## PC O-16:0_22:5

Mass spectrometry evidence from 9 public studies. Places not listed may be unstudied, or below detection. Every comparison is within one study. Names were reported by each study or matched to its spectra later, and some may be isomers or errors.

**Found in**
  heart (Mus musculus): 2 studies
  skeletal muscle (Danio rerio): 1 study
  HEK293 cells (Homo sapiens): 1 study
  tongue (Homo sapiens): 1 study
  superior frontal grey matter (Homo sapiens): 1 study
  superior frontal white matter (Homo sapiens): 1 study
  superior parietal grey matter (Homo sapiens): 1 study
  superior parietal white matter (Homo sapiens): 1 study
  C2C12 cells (Mus musculus): 1 study
  ear skin (Mus musculus): 1 study
  kidney (Mus musculus): 1 study
  testis (Mus musculus): 1 study
  bone marrow-derived macrophages (Mus musculus): 1 study
  cultured cells (Mycoplasma mycoides): 1 study

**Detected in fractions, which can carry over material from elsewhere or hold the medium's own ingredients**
  heart, mitochondria (Mus musculus): 1 study

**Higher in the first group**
  plasma of female mice with experimental autoimmune encephalomyelitis | lauric acid-rich diet vs normal chow, both with vehicle | 1.5× (n=9)
  kidney of 8-10 week old male C57BL/6J mice | Fads2 knockout vs wild type | 1.8× (n=3)
  tongue epithelial tissue of oral cancer patients | oral squamous cell carcinoma vs healthy contralateral tongue tissue | 2.1× (n=10)

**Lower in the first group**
  ear skin of 8-10 week old male C57BL/6J mice | Fads2 knockout vs wild type | 1.8× (n=3)
  testis of 8-10 week old male C57BL/6J mice | Fads2 knockout vs wild type | 180× (n=3)